# Trypanosoma cruzi C4B63_22g161, Putative calpain-like cysteine peptidase

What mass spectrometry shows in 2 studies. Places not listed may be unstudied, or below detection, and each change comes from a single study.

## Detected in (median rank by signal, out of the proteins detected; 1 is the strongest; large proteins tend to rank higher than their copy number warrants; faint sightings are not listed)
  cultured cells | #360 of 3200 (1 study)
  cultured cells (Trypanosoma cruzi with Rattus norvegicus) | #950 of 3100 (1 study)

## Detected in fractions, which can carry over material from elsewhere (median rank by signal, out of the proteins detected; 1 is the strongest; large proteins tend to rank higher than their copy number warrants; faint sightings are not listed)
  cultured cells, soluble fraction | #76 of 2000 (1 study)

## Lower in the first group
  amastigotes vs epimastigotes — Trypanosoma cruzi Sylvio X10 amastigotes purified from infected H9-C2 cardiomyocyte cultures vs Trypanosoma cruzi Sylvio X10 epimastigotes from axenic culture — 1.8x (n=4)